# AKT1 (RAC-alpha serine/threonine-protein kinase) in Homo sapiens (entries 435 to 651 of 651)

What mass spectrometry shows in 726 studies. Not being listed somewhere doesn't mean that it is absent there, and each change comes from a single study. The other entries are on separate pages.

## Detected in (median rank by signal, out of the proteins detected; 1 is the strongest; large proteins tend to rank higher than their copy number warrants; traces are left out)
IGROV1 cells | #3500 of 5200 (1 study)
PL-21 cells | #3700 of 5700 (1 study)
OCI-AML5 cells | #3700 of 5900 (1 study)
medulloblastoma | #4300 of 7700 (2 studies, 3900 to 4700)
KM12 cells | #3600 of 5500 (2 studies, 2900 to 4400)
MFM223 and MDA-MB-231 cells | #4100 of 6900 (1 study)
BT-20 cells | #4400 of 8100 (1 study)
U-87 MG cells | #4200 of 7400 (3 studies, 1700 to 5000)
SKM-1 cells | #3800 of 6000 (1 study)
OV231 cells | #4200 of 7200 (1 study)
PEO1 cells | #4000 of 6300 (1 study)
UT-7 cells | #3800 of 5900 (1 study)
thoracic aorta | #4100 of 6800 (1 study)
H4 cells | #3600 of 5100 (1 study)
JHOC-5 cells | #4100 of 6900 (2 studies, 3600 to 4700)
Panc 10.05 cells | #3700 of 5500 (1 study)
T-REx-293 cells | #4300 of 7100 (2 studies, 3600 to 4900)
K029A cells | #4100 of 6600 (1 study)
fibroblasts (Homo sapiens with human cytomegalovirus) | #4100 of 6600 (1 study)
NCI-H292 cells | #3900 of 6000 (1 study)
H460 cells | #4100 of 6500 (1 study)
HepG2 cells | #4500 of 7800 (11 studies, middle half 3700 to 4700)
ME-1 cells | #3900 of 5800 (1 study)
cerebral cortex | #3800 of 5500 (1 study)
A431 cells | #4600 of 7900 (1 study)
HFFF-TERT fibroblasts (Homo sapiens with human cytomegalovirus) | #3900 of 5800 (1 study)
liver metastasis | #4300 of 7000 (1 study)
kidney cortex | #4000 of 6200 (1 study)
AC16 cells | #4100 of 6500 (2 studies, 3800 to 4500)
RC-K8 cells | #4600 of 7800 (1 study)
HCCLM3 cells | #3900 of 5800 (1 study)
HEL92.1.7 cells | #3900 of 5800 (1 study)
stem cell-derived cerebral organoids | #3900 of 5600 (1 study)
MM.1S cells | #4300 of 7000 (3 studies, 3100 to 4500)
DKFZ-BT40 cells | #3900 of 5600 (1 study)
TT cells | #4700 of 8100 (1 study)
medulloblastoma tumor | #4700 of 8300 (1 study)
pluripotent stem cells | #3900 of 5600 (1 study)
trophectoderm-like cells | #4900 of 8600 (1 study)
urothelial cells | #4600 of 7500 (1 study)
urothelial cells (Homo sapiens with BK polyomavirus) | #4600 of 7500 (1 study)
jejunal mucosa | #4300 of 6400 (1 study)
QBI-293 cells | #4500 of 7000 (1 study)
Huh7 cells | #5100 of 9000 (4 studies, 2800 to 6000)
Hep3B2.1-7 cells | #4400 of 6600 (1 study)
SNU-C5 cells | #4900 of 8000 (1 study)
KYSE-270 cells | #5000 of 8300 (1 study)
SU.86.86 cells | #4900 of 7900 (1 study)
SNU-C5 cells (Homo sapiens with Escherichia coli) | #5300 of 9100 (1 study)
Flp-In T-REx 293 cells | #5200 of 8300 (1 study)
mammary xenograft tumor (Homo sapiens with Mus musculus) | #5600 of 8300 (1 study)

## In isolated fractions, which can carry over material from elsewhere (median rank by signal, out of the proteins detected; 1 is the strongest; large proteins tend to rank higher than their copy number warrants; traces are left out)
Jurkat cells, extracellular vesicles | #640 of 4100 (2 studies, 600 to 680)
fibroblasts, cytosol (Homo sapiens with Murine respirovirus) | #1100 of 5900 (1 study)
fibroblasts, cytosol | #1200 of 6100 (1 study)
brain white matter, myelin | #1200 of 4600 (1 study)
HEK293T cells, extracellular vesicles | #1100 of 4200 (1 study)
foreskin fibroblasts, cytoplasm | #1600 of 5900 (1 study)
engineered vascular tissue, ECM-enriched extract (guanidine) | #2300 of 7800 (1 study)

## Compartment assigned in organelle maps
cytosol | U2OS cells, Flp-In 293 cells, HEK293 cells, SGBS adipocytes, SGBS preadipocytes, iPSC-CMs, CFBE41o- cells
cytoplasm | MRC-5 cells, fibroblasts

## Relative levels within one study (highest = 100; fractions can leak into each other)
thyroid cancer cells 100, pleura cancer cell lines 61, skin cancer cell lines 60, endometrium cancer cell lines 59, down to esophagus cancer cell lines 27
MCF7 cells 100, LCC2 cells 92, HCC1187 cells 64, SK-BR-3 cells 56, down to HCC1937 cells 38
MCF7 cells 100, HCC1143 cells 95, MDA-MB-157 cells 89, HCC1419 cells 81, down to CAL-51 cells 48
SUM185PE cells 100, MDA-MB-453 cells 83, MDA-MB-231 cells 51, HCC2157 cells 44, down to HCC1937 cells 34
foreskin fibroblasts 100, embryoid bodies 35, induced pluripotent stem cells 19
foreskin fibroblasts 100, embryoid bodies 57, embryonic stem cells 38
foreskin fibroblasts 100, embryoid bodies 64, embryonic stem cells 42
MV4-11 cells 100, Mono-Mac-6 cells 86, HL-60 cells 86, OCI-AML3 cells 79, down to HEL92.1.7 cells 32
SK-MEL-3 cells 100, G-361 cells 74, SH-4 cells 73, A375 cells 57, down to SK-MEL-1 cells 42
COR-L24 cells 100, TT cells 62, KYSE-270 cells 49, SU.86.86 cells 46
HUVEC 100, iPSC-derived endothelial cells 78, induced pluripotent stem cells 8
pelvis 100, vertebra 62, skull 41
RPE1 cells 100, HCT116 cells 73, HEK293T cells 39, U2OS cells 35
SNU-182 cells 100, SNU-387 cells 49, HLF cells 46, HepG2 cells 31, down to HuH-1 cells 13
MCF7 cells 100, NCI-H2030 cells 33, NCI-H1975 cells 20, SK-MEL-147 cells 19, down to A431 cells 8
SW1990 cells 100, MIA PaCa-2 cells 96, PANC-1 cells 85, AsPC-1 cells 79, down to HPAC cells 41
MCF7 cells 100, LNCaP cells 49, Jurkat cells 43, GAMG cells 27, down to K562 cells 6
SNU-182 cells 100, SNU-387 cells 49, HLF cells 46, HepG2 cells 32, down to HuH-1 cells 13
fractions of neural stem cells: cytosol 100, whole 82, nucleus 33

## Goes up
human 22Rv1 prostate cancer cells vs human RWPE-1 benign prostate epithelial cells; 22Rv1 prostate cancer cells vs benign RWPE-1 cells, both in MEM: 2.5-fold (n=3)
human A673 Ewing sarcoma cells with doxycycline-inducible EWSR1-FLI1 shRNA; doxycycline-induced EWSR1-FLI1 knockdown vs untreated: 1.5-fold (n=3)
human Calu-3 cells; SARS-CoV-2 infection (24 h) vs mock: 1.7-fold (n=3)
10-week cortical organoids differentiated from human induced pluripotent stem cells vs human induced pluripotent stem cells (UCLiOO017-A-1 line); cortical organoids (IDMA medium) vs undifferentiated iPSCs: 20-fold (n=3)
10-week cortical organoids differentiated from human induced pluripotent stem cells vs human induced pluripotent stem cells (UCLiOO017-A-1 line); cortical organoids (BrainPhys medium) vs undifferentiated iPSCs: 17-fold (n=3)
cultured human cells (FamC set); Torin vs DMSO: 1.4-fold (n=4)
embryoid bodies differentiated from human hi12 iPSCs vs human hi12 induced pluripotent stem cells; embryoid bodies vs iPSCs: 1.7-fold (n=3)
embryoid bodies differentiated from human H9 embryonic stem cells vs human H9 embryonic stem cells; embryoid body differentiation vs undifferentiated stem cells: 1.5-fold (n=3)
embryoid bodies differentiated from human HS980 embryonic stem cells vs human HS980 embryonic stem cells; embryoid body differentiation vs undifferentiated stem cells: 1.5-fold (n=3)
crude chromatin fraction of human HEK293 cells; heat shock vs control: 4-fold (n=3)
crude chromatin fraction of human HEK293 cells; heat shock followed by recovery vs control: 2.9-fold (n=3)
extracellular vesicles from human HEK-293T cells; TSPAN2 overexpression vs CD63 overexpression: 2.3-fold (n=3)
serum-free conditioned medium of human HTB94 chondrosarcoma cells; ADAM15 siRNA knockdown vs non-targeting control siRNA: 2.1-fold (n=3)
induced hepatocytes differentiated from human iPSCs in culture vs human induced pluripotent stem cells; induced hepatocytes vs iPSCs, both control: 2.6-fold (n=5)
human hiPSC-derived Ngn2-induced neurons vs human hiPSCs; Ngn2-induced neurons (18 days) vs hiPSCs: 5.1-fold (n=2)
human iPSC-derived NGN2-induced glutamatergic neurons; differentiation time point 10 vs time point 1: 3.7-fold (n=2)
H9 human embryonic stem cells differentiating into induced neurons by NGN2 induction; day 1 vs day 0 of neuronal differentiation: 1.8-fold (n=2)
H9 human embryonic stem cells differentiating into induced neurons by NGN2 induction; day 2 vs day 0 of neuronal differentiation: 3.5-fold (n=2)
H9 human embryonic stem cells differentiating into induced neurons by NGN2 induction; day 4 vs day 0 of neuronal differentiation: 4.2-fold (n=2)
H9 human embryonic stem cells differentiating into induced neurons by NGN2 induction; day 6 vs day 0 of neuronal differentiation: 4.1-fold (n=2); this study has 3 more such comparisons
human iPSC-derived cells carrying doxycycline-inducible NGN2, cultured feeder-free; day 7 of neuronal induction vs undifferentiated iPSCs: 4.6-fold (n=3)
human iPSC-derived cells carrying doxycycline-inducible NGN2, cultured feeder-free; day 14 of neuronal induction vs undifferentiated iPSCs: 4.3-fold (n=3)
human iPSC-derived cardiomyocytes; day 60 vs day 5 of maturation, wild type: 2.2-fold (n=3)
human iPSC-derived endothelial cells vs human induced pluripotent stem cells; iPSC-derived endothelial cells (day 21) vs undifferentiated iPSCs: 9.4-fold (n=3)
human induced pluripotent stem cells differentiated into keratinocytes in culture; day 17 of differentiation vs day 0: 2.3-fold (n=5)
human KOLF2.1J iPSCs differentiated into neurons in culture; day 3 of neuronal differentiation vs undifferentiated iPSCs: 9.4-fold (n=5)
human KOLF2.1J iPSCs differentiated into neurons in culture; day 7 of neuronal differentiation vs undifferentiated iPSCs: 7.9-fold (n=5)
human KOLF2.1J iPSCs differentiated into neurons in culture; day 10 of neuronal differentiation vs undifferentiated iPSCs: 7.4-fold (n=5)
human KOLF2.1J iPSCs differentiated into neurons in culture; day 14 of neuronal differentiation vs undifferentiated iPSCs: 7.5-fold (n=5); this study has 2 more such comparisons
human NGN3-inducible iPSC-derived neurons (NGN3m line) differentiated in culture; day 5 vs day 3 of doxycycline-induced NGN3 differentiation: quantified only in Day 5 (n=3)
human Ff-I01 iPSCs differentiated into hepatocyte-like cells in 2D culture; day 4 of differentiation vs day 0 iPSCs: 1.5-fold (n=2)
human Ff-I01 iPSCs differentiated into hepatocyte-like cells in 2D culture; day 13 of differentiation vs day 0 iPSCs: 1.3-fold (n=3)
kidney organoids differentiated from human induced pluripotent stem cells; day 34 vs day 22 of differentiation: 2-fold (n=3)
human LNCaP prostate cancer cells vs human RWPE-1 benign prostate epithelial cells; LNCaP prostate cancer cells vs benign RWPE-1 cells, both in MEM: 1.9-fold (n=3)
human LUHMES cells differentiated towards neurons in culture; day 15 of differentiation vs day 0, wild type: 2.2-fold (n=3)
human MCF10A cells; TGF-β1 (10 days) vs untreated: 1.6-fold (n=2)
human MCF7 breast cancer cells; miR-200c knockout vs wild type, both treated with 5 µM doxorubicin for 6 h: 1.7-fold (n=3)
human MCF7 breast cancer cells; long-term estrogen-deprived (LTED) vs parental, both serum-starved and unstimulated: 2.1-fold (n=3)
human MCF7 breast cancer cells; long-term estrogen-deprived (LTED) cells in their own estrogen-free medium vs parental cells in normal medium: 2.5-fold (n=3)
human MCF7 breast cancer cells; tamoxifen-resistant (TAMR) cells with 4-hydroxytamoxifen vs parental cells in normal medium: 1.7-fold (n=3)
human MCF7 breast cancer cells; long-term estrogen deprivation vs parental regular medium: 2.9-fold (n=3)
human MDA-MB-231 breast cancer cells; palbociclib (7 days) vs DMSO, in serum-containing medium: 1.4-fold (n=2)
human MDA-MB-231 breast cancer cells; palbociclib (7 days) vs DMSO, serum-free medium for the last 24 h: 1.4-fold (n=3)
formalin-fixed paraffin-embedded pancreas tissue from people; pancreatic ductal adenocarcinoma vs normal: 1.5-fold (n=9)
human PC3 prostate cancer cells vs human RWPE-1 benign prostate epithelial cells; PC3 prostate cancer cells vs benign RWPE-1 cells, both in MEM: 2.3-fold (n=3)
human RD embryonal rhabdomyosarcoma cells; STAU1 knockdown vs control: 1.9-fold (n=3)
human RD-ES Ewing sarcoma cells with doxycycline-inducible EWSR1-FLI1 shRNA; doxycycline-induced EWSR1-FLI1 knockdown vs untreated: 1.5-fold (n=3)
right ventricular myocardium of human hearts; HFrEF without right ventricular dysfunction vs non-failing donor hearts: 1.7-fold (n=10)
right ventricular myocardium of human hearts; HFrEF with right ventricular dysfunction vs non-failing donor hearts: 2.1-fold (n=10)
human SH-SY5Y neuroblastoma cells; FT671 vs DMSO, undifferentiated: 1.6-fold (n=3)
human pluripotent stem cells differentiating into cerebral organoids; 4 days vs 0 min of differentiation: 1.4-fold (n=4)
human pluripotent stem cells differentiating into cerebral organoids; 8 days vs 0 min of differentiation: 2-fold (n=4)

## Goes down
human A1847 ovarian cancer cells; dBET6-resistant vs parental: quantified only in parental (n=4)
human A375 melanoma cells; CR-1-31-B (10 nM, 36 h) vs DMSO: 2.2-fold (n=4)
BRAF-inhibitor-resistant human A375R melanoma cells selected with PLX4032; CR-1-31-B (10 nM, 36 h) vs DMSO: 1.6-fold (n=4)
primary human brain astrocytes cultured from healthy cortical tissue; HIV-1 and SARS-CoV-2 co-infection vs mock: 1.3-fold (n=3)
primary B cells isolated from human peripheral blood and cultured; EBV infection (2 days) vs uninfected: 1.5-fold (n=3)
colorectal cancer patient-derived organoid cells expanded in culture; interferon gamma (600 ng/ml, 48 h) vs DMSO vehicle control: 1.8-fold (n=3)
CT5-3hTERT cancer-associated fibroblast spheroids; omipalisib vs DMSO: 1.7-fold (n=3)
human cultured cell line; 17-AAG vs DMSO, in wild-type cells: 2.6-fold (n=3)
cultured human cells; FBL knockdown vs scrambled control, 96 h: 1.5-fold (n=3)
human neocortex-derived neuroepithelial stem cell cultures; 60 days of differentiation vs undifferentiated stem cells: 4-fold (n=3)
human neocortex-derived neuroepithelial stem cell cultures; 90 days of differentiation vs undifferentiated stem cells: 1.7-fold (n=3)
human neocortex-derived neuroepithelial stem cell cultures; 120 days of differentiation vs undifferentiated stem cells: 1.8-fold (n=2)
human Hep3B hepatoma cells with endogenous PNPLA3 (HiBiT-tagged); PNPLA3-I148M vs wild-type PNPLA3: 1.5-fold (n=8)
human HFF-1 foreskin fibroblasts; HCMV infection (72 h) vs mock, in wild-type cells: 1.5-fold (n=4)
human HFF-1 foreskin fibroblasts; HCMV infection (72 h) vs mock, in ZAP knockout cells: 1.6-fold (n=4)
human HMC3 microglial cells; narciclasine (24 h) vs DMSO: 1.7-fold (n=3)
proliferative early-passage human IMR90 lung fibroblasts; DMAG-17 (3 days) vs untreated: 4.1-fold (n=3)
human induced pluripotent stem cells 201B7 vs human dermal fibroblasts HDF1388 in culture; iPSC 201B7 vs parental dermal fibroblasts: 5.5-fold (n=3)
human jejunal enteroids derived from adult stem cells; basal-out suspension culture vs Matrigel culture, both in differentiation medium for 6 days: 2.6-fold (n=4)
human jejunal enteroids derived from adult stem cells; apical-out suspension culture vs Matrigel culture, both in differentiation medium for 6 days: 2.3-fold (n=4)
human JeKo-1 mantle cell lymphoma cells with CRISPR activation; CTL019 CAR-T cells (3 days) vs no CAR-T cells, non-targeting control: 1.5-fold (n=3)
liver tissue from patients with hepatocellular carcinoma; hepatocellular carcinoma tumor vs adjacent non-tumor tissue: 1.6-fold (n=124)
liver tissue of hepatocellular carcinoma patients; hepatocellular carcinoma tumor vs matched adjacent non-tumor tissue: 2.5-fold (n=8)
human MIA PaCa-2 pancreatic cancer cells; JPH203 vs untreated: 1.4-fold (n=3)
monocyte-derived myeloid cells from healthy human blood donors; CAF-induced MDSC vs immature dendritic cells: 1.5-fold (n=3)
pancreatic cells differentiated in vitro from human embryonic stem cell line HUES8; day 59 duct-like organoids vs day 13 pancreatic progenitors: 1.4-fold (n=3)
human PaTu-8902 pancreatic cancer cells; 500 nM brequinar (7 days) vs DMSO: 1.5-fold (n=3)
human PaTu-8902 pancreatic cancer cells; 5 uM brequinar (7 days) vs DMSO: 1.8-fold (n=3)
neurons differentiated from human pluripotent stem cells; fragile X syndrome vs control: 1.7-fold (n=4)
in vitro differentiated human SGBS adipocytes; 10 µM TBBPA vs DMSO (8 days): 1.7-fold (n=4)

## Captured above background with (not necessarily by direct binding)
pull-downs with NeutrAvidin beads from lysates of human bone marrow stromal cells; ppsHA pull-down vs biotin alone: quantified only in ppsHA (n=5)
RNA-binding protein pull-downs from human Jurkat T cells co-incubated with EVs from RBE cells; EV RNA-tagged pull-down vs control, 1 h co-incubation: 4.5-fold (n=3)
XO44 probe pull-downs from human MV4-11 cells; XO44 probe vs no-probe vehicle: quantified only in Probe only (n=2)
XO44 probe pull-downs from human MV4-11 cells; 1 µM XO44 probe vs no probe (DMSO only): quantified only in Probe only (n=2)
streptavidin pull-downs of biotinylated proteins from human U87-MG cells expressing doxycycline-induced MX2 constructs with TurboID; MX2-TurboID fusion vs TurboID released from MX2 (T2A control), no interferon: quantified only in MX2 -IFN (n=4)
streptavidin pull-downs of biotinylated proteins from human U87-MG cells expressing doxycycline-induced MX2 constructs with TurboID; MX2-TurboID fusion vs TurboID released from MX2 (T2A control), both infected with HSV-1: quantified only in MX2 HSV-1 (n=4)

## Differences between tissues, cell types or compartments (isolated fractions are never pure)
Homo sapiens CD4+ T cells; nucleus vs cytosol, resting cells: 4.4-fold lower (n=3)
Homo sapiens CD4+ T cells; membrane/organelle fraction vs cytosol, resting cells: 3.3-fold lower (n=3)
Homo sapiens; fibroblasts vs iPSCs: 5.3-fold higher (n=3)
Homo sapiens; foreskin fibroblasts vs H9 embryonic stem cells: 2.6-fold higher (n=3)
Homo sapiens; foreskin fibroblasts vs HS980 embryonic stem cells: 2.4-fold higher (n=3)
Homo sapiens; immortalized HCMEC/D3 cells vs primary HBMVEC: 2.9-fold lower (n=3)
Homo sapiens; HUVECs vs iPSCs: 12-fold higher (n=3)
extracellular vesicles from conditioned medium of human Jurkat cells; 30,000 g pellet vs 10,000 g pellet: 1.5-fold higher (n=3)
extracellular vesicles from conditioned medium of human Jurkat cells; 100,000 g pellet vs 10,000 g pellet: 1.9-fold higher (n=3)
Homo sapiens; KURAMOCHI vs NIHOVCAR3 cells: 2.3-fold higher (n=6)
human neural stem cells; nucleus vs whole cell input: 2.3-fold lower (n=4)
human neural stem cells; nucleus vs cytosol: 3-fold lower (n=4)
Homo sapiens; RKO cells vs iPSCs: 2.2-fold higher (n=3)
Homo sapiens; skull vs pelvis: 2.1-fold lower (n=15)
Homo sapiens trophectoderm stem cells; extruded nanovesicles vs whole cell lysate: 2.9-fold higher (n=5)
Homo sapiens trophectoderm stem cells; extracellular vesicles vs whole cell lysate: 2.2-fold higher (n=6)
Homo sapiens; whole adipose tissue vs stromal vascular fraction: 2.3-fold higher (n=7)

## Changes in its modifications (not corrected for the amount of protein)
S122 phosphorylation (P31749): human RPE1 epithelial cells; DYRK1B-SFB overexpression (doxycycline, 36 h) vs DYRK1B control line: 2-fold higher (n=2)
S122 phosphorylation (P31749): differentiated human SGBS adipocytes at day 12 vs human SGBS preadipocytes; differentiated adipocytes (solvent) vs preadipocytes: 32-fold lower (n=4)
S124 phosphorylation (P31749): human cardiac organoids derived from pluripotent stem cells in culture; mavacamten vs DMSO control: quantified only in Mavacamten (n=4)
S124 phosphorylation (P31749): human MCF7 breast cancer cells; long-term oestrogen deprivation (LTED) vs estradiol-supplemented wild type: 3.4-fold higher (n=3)
S124 phosphorylation (P31749): human retinal pigment epithelial cells; USP7 inhibitor (2 h) vs untreated: 1.4-fold lower (n=3)
S124 phosphorylation (P31749): human retinal pigment epithelial cells; USP7 inhibitor (4 h) vs untreated: 1.8-fold lower (n=2)
S124 phosphorylation (P31749): human retinal pigment epithelial cells; okadaic acid vs untreated: 2.2-fold lower (n=3)
S124 phosphorylation (P31749): human RPE1 epithelial cells; DYRK1B-SFB overexpression (doxycycline, 36 h) vs DYRK1B control line: 1.4-fold higher (n=2)
S124 phosphorylation (P31749): differentiated human SGBS adipocytes at day 12 vs human SGBS preadipocytes; differentiated adipocytes (solvent) vs preadipocytes: 19-fold lower (n=4)
S124 phosphorylation (P31749): human SW-480 colorectal adenocarcinoma cells; LB-100 (4 µM, 12 h) vs untreated: 1.7-fold lower (n=4)
S126 phosphorylation (P31749): human RPE1 epithelial cells; DYRK1B-SFB overexpression (doxycycline, 36 h) vs DYRK1B control line: 2-fold higher (n=2)
S126 phosphorylation (P31749): differentiated human SGBS adipocytes at day 12 vs human SGBS preadipocytes; differentiated adipocytes (solvent) vs preadipocytes: 40-fold lower (n=4)
S126 phosphorylation (P31749): human SW837 colorectal cancer cells; MRTX1257 (72 h) vs DMSO: 1.3-fold higher (n=4)
S129 phosphorylation (P31749): washed blood platelets from healthy adult volunteers; CRP-XL (10 µg/ml, 5 min) vs resting: 1.4-fold lower (n=5)
S129 phosphorylation (P31749): human OVCAR5 ovarian cancer cells; cisplatin for 24 h vs untreated, V5-CT45 cells: 1.5-fold higher (n=4)
S129 phosphorylation (P31749): human retinal pigment epithelial cells; USP7 inhibitor (2 h) vs untreated: 1.3-fold lower (n=3)
S129 phosphorylation (P31749): human retinal pigment epithelial cells; USP7 inhibitor (4 h) vs untreated: 1.9-fold lower (n=2)
S129 phosphorylation (P31749): human retinal pigment epithelial cells; okadaic acid vs untreated: 2.4-fold lower (n=3)
S129 phosphorylation (P31749): human RPE1 epithelial cells; DYRK1B-SFB overexpression (doxycycline, 36 h) vs DYRK1B control line: 1.4-fold higher (n=2)
S129 phosphorylation (P31749): differentiated human SGBS adipocytes at day 12 vs human SGBS preadipocytes; differentiated adipocytes (solvent) vs preadipocytes: 16-fold lower (n=4)
S129 phosphorylation (P31749): human pluripotent stem cells differentiating into cerebral organoids; 8 days vs 0 min of differentiation: 1.5-fold higher (n=4)
S473 phosphorylation (P31749): human cardiac myocytes (HCM) in culture; 10% serum (10 min) vs untreated: 16-fold higher (n=4)
S473 phosphorylation (P31749): human DLD-1 cells; 10% serum (10 min) vs untreated: 7.2-fold higher (n=4)
S473 phosphorylation (P31749): human HaCaT cells; 10% serum (10 min) vs untreated: 250-fold higher (n=4)
S473 phosphorylation (P31749): human HepG2 cells; 10% serum (10 min) vs untreated: 61-fold higher (n=4)
S473 phosphorylation (P31749): human MIA PaCa-2 cells; 10% serum (10 min) vs untreated: 22-fold higher (n=4)
S475 and/or T479 phosphorylation (P31749): human HEK293 cells; MK2206 Akt inhibitor vs DMSO, both with IGF1: 2.1-fold lower (n=3)
T146 phosphorylation (P31749): human BT-474 cells; 10% serum (10 min) vs untreated: 3.1-fold higher (n=4)
T450 phosphorylation (P31749): human retinal pigment epithelial cells; USP7 inhibitor (2 h) vs untreated: 1.5-fold lower (n=3)
T450 phosphorylation (P31749): human retinal pigment epithelial cells; USP7 inhibitor (4 h) vs untreated: 2-fold lower (n=2)
T450 phosphorylation (P31749): human retinal pigment epithelial cells; okadaic acid vs untreated: 1.4-fold lower (n=3)
T479 phosphorylation (P31749): human HaCaT cells; 10% serum (10 min) vs untreated: 58-fold higher (n=4)
Y474 phosphorylation (P31749): human HaCaT cells; 10% serum (10 min) vs untreated: 31-fold higher (n=4)